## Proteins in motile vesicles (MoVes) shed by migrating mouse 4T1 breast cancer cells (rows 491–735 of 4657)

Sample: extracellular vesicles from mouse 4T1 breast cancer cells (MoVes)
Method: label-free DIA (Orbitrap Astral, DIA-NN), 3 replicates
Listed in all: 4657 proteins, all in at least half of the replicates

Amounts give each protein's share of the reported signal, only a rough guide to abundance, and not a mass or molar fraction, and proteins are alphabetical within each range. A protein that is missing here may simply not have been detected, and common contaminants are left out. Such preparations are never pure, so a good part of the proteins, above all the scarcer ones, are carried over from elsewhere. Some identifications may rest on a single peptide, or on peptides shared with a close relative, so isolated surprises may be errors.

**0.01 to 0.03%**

| Gene | Description |
| --- | --- |
| Abcb10 | ATP-binding cassette sub-family B member 10, mitochondrial |
| Abcb7 | Iron-sulfur clusters transporter ABCB7, mitochondrial |
| Abhd11 | sn-1-specific diacylglycerol lipase ABHD11 |
| Acaa2 | 3-ketoacyl-CoA thiolase, mitochondrial |
| Acot2 | Acyl-coenzyme A thioesterase 2, mitochondrial |
| Acp5 | Tartrate-resistant acid phosphatase type 5 |
| Actr3 | Actin-related protein 3 |
| Adam10 | Disintegrin and metalloproteinase domain-containing protein 10 |
| Adam9 | Disintegrin and metalloproteinase domain-containing protein 9 |
| Adgrl2 | Adhesion G protein-coupled receptor L2 |
| Ahcy | Adenosylhomocysteinase |
| Ak3 | GTP:AMP phosphotransferase AK3, mitochondrial |
| Ano6 | Anoctamin-6 |
| Anxa6 | Annexin A6 |
| Apool | MICOS complex subunit Mic27 |
| Arl8b | ADP-ribosylation factor-like protein 8B |
| Arpc2 | Actin-related protein 2/3 complex subunit 2 |
| Arpc3 | Actin-related protein 2/3 complex subunit 3 |
| Arpc4 | Actin-related protein 2/3 complex subunit 4 |
| Arpc5 | Actin-related protein 2/3 complex subunit 5 |
| Atad3a | ATPase family AAA domain-containing protein 3A |
| Atic | Bifunctional purine biosynthesis protein ATIC |
| Atp2b1 | Plasma membrane calcium-transporting ATPase 1 |
| Atp5mg | ATP synthase F(0) complex subunit g, mitochondrial |
| Atp6v0a1 | V-type proton ATPase 116 kDa subunit a 1 |
| Banf1 | Barrier-to-autointegration factor |
| Bcat2 | Branched-chain-amino-acid aminotransferase, mitochondrial |
| Bcs1l | Mitochondrial chaperone BCS1 |
| Bri3bp | BRI3-binding protein |
| Bst1 | ADP-ribosyl cyclase/cyclic ADP-ribose hydrolase 2 |
| Cab39 | Calcium-binding protein 39 |
| Capg | Macrophage-capping protein |
| Capza2 | F-actin-capping protein subunit alpha-2 |
| Cars2 | Probable cysteine--tRNA ligase, mitochondrial |
| Cat | Catalase |
| Cav2 | Caveolin-2 |
| Cd68 | Macrosialin |
| Cd81 | CD81 antigen |
| Cemip2 | Cell surface hyaluronidase |
| Chmp4b | Charged multivesicular body protein 4b |
| Cisd2 | CDGSH iron-sulfur domain-containing protein 2 |
| Cldn7 | Claudin-7 |
| Cltc | Clathrin heavy chain 1 |
| Cnpy3 | Protein canopy homolog 3 |
| Col4a1 | Collagen alpha-1(IV) chain |
| Col7a1 | Collagen alpha-1(VII) chain |
| Col8a1 | Collagen alpha-1(VIII) chain |
| Cpox | Oxygen-dependent coproporphyrinogen-III oxidase, mitochondrial |
| Cr1l | Complement component receptor 1-like protein |
| Crat | Carnitine O-acetyltransferase |
| Csnk2a1 | Casein kinase II subunit alpha |
| Ctnnd1 | Catenin delta-1 |
| Ctsa | Lysosomal protective protein |
| Ctsh | Pro-cathepsin H |
| Dap3 | Small ribosomal subunit protein mS29 |
| Derl1 | Derlin-1 |
| Dlg1 | Disks large homolog 1 |
| Dnaja3 | DnaJ homolog subfamily A member 3, mitochondrial |
| Dnajb11 | DnaJ homolog subfamily B member 11 |
| Dnajc19 | Mitochondrial import inner membrane translocase subunit TIM14 |
| Dnajc3 | DnaJ homolog subfamily C member 3 |
| Dstn | Destrin |
| Ece1 | Endothelin-converting enzyme 1 |
| Echs1 | Enoyl-CoA hydratase, mitochondrial |
| Ecsit | Evolutionarily conserved signaling intermediate in Toll pathway, mitochondrial |
| Ehd1 | EH domain-containing protein 1 |
| Epdr1 | Mammalian ependymin-related protein 1 |
| Ephb2 | Ephrin type-B receptor 2 |
| Erap1 | Endoplasmic reticulum aminopeptidase 1 |
| Erbb2 | Receptor tyrosine-protein kinase erbB-2 |
| Ergic3 | Endoplasmic reticulum-Golgi intermediate compartment protein 3 |
| F3 | Tissue factor |
| Fabp5 | Fatty acid-binding protein 5 |
| Fam234b | Protein FAM234B |
| Farp1 | FERM, ARHGEF and pleckstrin domain-containing protein 1 |
| Fbln2 | Fibulin-2 |
| Fermt1 | Fermitin family homolog 1 |
| Fut8 | Alpha-(1,6)-fucosyltransferase |
| Gadd45gip1 | Large ribosomal subunit protein mL64 |
| Gba1 | Lysosomal acid glucosylceramidase |
| Ggps1 | Geranylgeranyl pyrophosphate synthase |
| Glod4 | Glyoxalase domain-containing protein 4 |
| Glrx5 | Glutaredoxin-related protein 5, mitochondrial |
| Gnaq | Guanine nucleotide-binding protein G(q) subunit alpha |
| Golga7 | Golgin subfamily A member 7 |
| Gpi | Glucose-6-phosphate isomerase |
| Grin3b | Glutamate receptor ionotropic, NMDA 3B |
| Grn | Progranulin |
| Hgsnat | Heparan-alpha-glucosaminide N-acetyltransferase |
| Hint1 | Adenosine 5'-monophosphoramidase HINT1 |
| Hsd17b10 | 3-hydroxyacyl-CoA dehydrogenase type-2 |
| Hsd17b12 | Very-long-chain 3-oxoacyl-CoA reductase |
| Hspa2 | Heat shock-related 70 kDa protein 2 |
| Iars2 | Isoleucine--tRNA ligase, mitochondrial |
| Idh3a | Isocitrate dehydrogenase [NAD] subunit alpha, mitochondrial |
| Ifitm3 | Interferon-induced transmembrane protein 3 |
| Il6st | Interleukin-6 receptor subunit beta |
| Insr | Insulin receptor |
| Isyna1 | Inositol-3-phosphate synthase 1 |
| Jup | Junction plakoglobin |
| Kirrel1 | Kin of IRRE-like protein 1 |
| Kpnb1 | Importin subunit beta-1 |
| Lamb3 | Laminin subunit beta-3 |
| Lamc2 | Laminin subunit gamma-2 |
| Large2 | Xylosyl- and glucuronyltransferase LARGE2 |
| Lrig1 | Leucine-rich repeats and immunoglobulin-like domains protein 1 |
| Lrp1 | Prolow-density lipoprotein receptor-related protein 1 |
| Lrpap1 | Alpha-2-macroglobulin receptor-associated protein |
| Lrrc8c | Volume-regulated anion channel subunit LRRC8C |
| Lss | Lanosterol synthase |
| Man2a1 | Alpha-mannosidase 2 |
| Man2b1 | Lysosomal alpha-mannosidase |
| Marcksl1 | MARCKS-related protein |
| Mecr | Enoyl-[acyl-carrier-protein] reductase, mitochondrial |
| Mmp9 | Matrix metalloproteinase-9 |
| Moxd1 | DBH-like monooxygenase protein 1 |
| Mpzl1 | Myelin protein zero-like protein 1 |
| Mrpl1 | Large ribosomal subunit protein uL1m |
| Mrpl10 | Large ribosomal subunit protein uL10m |
| Mrpl11 | Large ribosomal subunit protein uL11m |
| Mrpl17 | Large ribosomal subunit protein bL17m |
| Mrpl18 | Large ribosomal subunit protein uL18m |
| Mrpl19 | Large ribosomal subunit protein bL19m |
| Mrpl21 | Large ribosomal subunit protein bL21m |
| Mrpl22 | Large ribosomal subunit protein uL22m |
| Mrpl24 | Large ribosomal subunit protein uL24m |
| Mrpl28 | Large ribosomal subunit protein bL28m |
| Mrpl38 | Large ribosomal subunit protein mL38 |
| Mrpl4 | Large ribosomal subunit protein uL4m |
| Mrpl40 | Large ribosomal subunit protein mL40 |
| Mrpl41 | Large ribosomal subunit protein mL41 |
| Mrpl45 | Large ribosomal subunit protein mL45 |
| Mrpl46 | Large ribosomal subunit protein mL46 |
| Mrpl50 | Large ribosomal subunit protein mL50 |
| Mrpl55 | Large ribosomal subunit protein mL55 |
| Mrps15 | Small ribosomal subunit protein uS15m |
| Mrps23 | Small ribosomal subunit protein mS23 |
| Mrps26 | Small ribosomal subunit protein mS26 |
| Mrps27 | Small ribosomal subunit protein mS27 |
| Mrps30 | Large ribosomal subunit protein mL65 |
| Mrps34 | Small ribosomal subunit protein mS34 |
| Msh2 | DNA mismatch repair protein Msh2 |
| Mtco1 | Cytochrome c oxidase subunit 1 |
| Mthfd1l | Monofunctional C1-tetrahydrofolate synthase, mitochondrial |
| Mtnd1 | NADH-ubiquinone oxidoreductase chain 1 |
| Mtnd5 | NADH-ubiquinone oxidoreductase chain 5 |
| Mtx2 | Metaxin-2 |
| Mug1 | Murinoglobulin-1 |
| Myl6 | Myosin light polypeptide 6 |
| Myo1c | Unconventional myosin-Ic |
| Nceh1 | Neutral cholesterol ester hydrolase 1 |
| Ncln | BOS complex subunit NCLN |
| Ndst1 | Bifunctional heparan sulfate N-deacetylase/N-sulfotransferase 1 |
| Ndufa11 | NADH dehydrogenase [ubiquinone] 1 alpha subcomplex subunit 11 |
| Ndufa12 | NADH dehydrogenase [ubiquinone] 1 alpha subcomplex subunit 12 |
| Ndufa2 | NADH dehydrogenase [ubiquinone] 1 alpha subcomplex subunit 2 |
| Ndufa3 | NADH dehydrogenase [ubiquinone] 1 alpha subcomplex subunit 3 |
| Ndufa6 | NADH dehydrogenase [ubiquinone] 1 alpha subcomplex subunit 6 |
| Ndufb4 | NADH dehydrogenase [ubiquinone] 1 beta subcomplex subunit 4 |
| Ndufb7 | NADH dehydrogenase [ubiquinone] 1 beta subcomplex subunit 7 |
| Ndufs5 | NADH dehydrogenase [ubiquinone] iron-sulfur protein 5 |
| Nenf | Neudesin |
| Nipsnap1 | Protein NipSnap homolog 1 |
| Nit2 | Omega-amidase NIT2 |
| Npepps | Puromycin-sensitive aminopeptidase |
| Nrp2 | Neuropilin-2 |
| Nutf2 | Nuclear transport factor 2 |
| Ocln | Occludin |
| Pabpc1 | Polyadenylate-binding protein 1 |
| Pacc1 | Proton-activated chloride channel |
| Pacsin2 | Protein kinase C and casein kinase substrate in neurons protein 2 |
| Pam16 | Mitochondrial import inner membrane translocase subunit TIM16 |
| Pdhb | Pyruvate dehydrogenase E1 component subunit beta, mitochondrial |
| Pgd | 6-phosphogluconate dehydrogenase, decarboxylating |
| Pgrmc1 | Membrane-associated progesterone receptor component 1 |
| Pgs1 | CDP-diacylglycerol--glycerol-3-phosphate 3-phosphatidyltransferase, mitochondrial |
| Piezo1 | Piezo-type mechanosensitive ion channel component 1 |
| Plcb3 | 1-phosphatidylinositol 4,5-bisphosphate phosphodiesterase beta-3 |
| Plod2 | Procollagen-lysine,2-oxoglutarate 5-dioxygenase 2 |
| Plscr2 | Phospholipid scramblase 2 |
| Pmpcb | Mitochondrial-processing peptidase subunit beta |
| Podxl | Podocalyxin |
| Pofut1 | GDP-fucose protein O-fucosyltransferase 1 |
| Poglut2 | Protein O-glucosyltransferase 2 |
| Poldip2 | Polymerase delta-interacting protein 2 |
| Polr2b | DNA-directed RNA polymerase II subunit RPB2 |
| Por | NADPH--cytochrome P450 reductase |
| Ppa2 | Inorganic pyrophosphatase 2, mitochondrial |
| Ppid | Peptidyl-prolyl cis-trans isomerase D |
| Ppif | Peptidyl-prolyl cis-trans isomerase F, mitochondrial |
| Ppt1 | Palmitoyl-protein thioesterase 1 |
| Prc1 | Protein regulator of cytokinesis 1 |
| Prcp | Lysosomal Pro-X carboxypeptidase |
| Prdx6 | Peroxiredoxin-6 |
| Prep | Prolyl endopeptidase |
| Prom2 | Prominin-2 |
| Prss8 | Prostasin |
| Prxl2a | Peroxiredoxin-like 2A |
| Psma4 | Proteasome subunit alpha type-4 |
| Psma7 | Proteasome subunit alpha type-7 |
| Ptgs1 | Prostaglandin G/H synthase 1 |
| Ptprj | Receptor-type tyrosine-protein phosphatase eta |
| Pttg1ip | Pituitary tumor-transforming gene 1 protein-interacting protein |
| Rab5c | Ras-related protein Rab-5C |
| Rplp2 | Large ribosomal subunit protein P2 |
| S100a10 | Protein S100-A10 |
| S100a11 | Protein S100-A11 |
| Sdhc | Succinate dehydrogenase cytochrome b560 subunit, mitochondrial |
| Sepsecs | O-phosphoseryl-tRNA(Sec) selenium transferase |
| Serinc1 | Serine incorporator 1 |
| Slc25a10 | Mitochondrial dicarboxylate carrier |
| Slc2a1 | Solute carrier family 2, facilitated glucose transporter member 1 |
| Slc38a1 | Sodium-coupled neutral amino acid symporter 1 |
| Slc39a14 | Metal cation symporter ZIP14 |
| Slc5a3 | Sodium/myo-inositol cotransporter |
| Sorl1 | Sortilin-related receptor |
| Spcs2 | Signal peptidase complex subunit 2 |
| Sptan1 | Spectrin alpha chain, non-erythrocytic 1 |
| Sptlc1 | Serine palmitoyltransferase 1 |
| Stip1 | Stress-induced-phosphoprotein 1 |
| Stt3b | Dolichyl-diphosphooligosaccharide--protein glycosyltransferase subunit STT3B |
| Sun1 | SUN domain-containing protein 1 |
| Supv3l1 | ATP-dependent RNA helicase SUPV3L1, mitochondrial |
| Tars2 | Threonine--tRNA ligase, mitochondrial |
| Tbrg4 | FAST kinase domain-containing protein 4 |
| Tmem160 | Transmembrane protein 160 |
| Tmem165 | Putative divalent cation/proton antiporter TMEM165 |
| Tmem65 | Transmembrane protein 65 |
| Tmtc3 | Protein O-mannosyl-transferase TMTC3 |
| Tmx4 | Thioredoxin-related transmembrane protein 4 |
| Tnfrsf22 | Tumor necrosis factor receptor superfamily member 22 |
| Tpm3 | Tropomyosin alpha-3 chain |
| Tpt1 | Translationally-controlled tumor protein |
| Trnt1 | CCA tRNA nucleotidyltransferase 1, mitochondrial |
| Tsg101 | Tumor susceptibility gene 101 protein |
| Tspan4 | Tetraspanin-4 |
| Tspo | Translocator protein |
| Tufm | Elongation factor Tu, mitochondrial |
| Ube2v1 | Ubiquitin-conjugating enzyme E2 variant 1 |
| Uqcrh | Cytochrome b-c1 complex subunit 6, mitochondrial |
| Wfdc2 | WAP four-disulfide core domain protein 2 |
| Xpnpep2 | Xaa-Pro aminopeptidase 2 |
| Xpnpep3 | Xaa-Pro aminopeptidase 3 |
| Xrn1 | 5'-3' exoribonuclease 1 |
| Yme1l1 | ATP-dependent zinc metalloprotease YME1L1 |